Title: Tegument protein UL26 (UL26), Human cytomegalovirus

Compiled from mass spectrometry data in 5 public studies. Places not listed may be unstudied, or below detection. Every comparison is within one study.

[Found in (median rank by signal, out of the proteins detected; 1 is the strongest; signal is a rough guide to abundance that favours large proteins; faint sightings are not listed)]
HFFF-TERT fibroblasts (Homo sapiens with Human betaherpesvirus 5); no. 2400 of 7800 (1 study)
HFFF2 cells (Homo sapiens with Human betaherpesvirus 5); no. 3200 of 6800 (1 study)

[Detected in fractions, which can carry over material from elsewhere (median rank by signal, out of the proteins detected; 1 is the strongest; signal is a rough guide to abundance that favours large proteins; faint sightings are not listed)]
fibroblasts, virions (human cytomegalovirus with Homo sapiens); no. 13 of 400 (1 study)
virions (Human betaherpesvirus 5 with Homo sapiens); no. 86 of 2300 (2 studies, 51 to 120)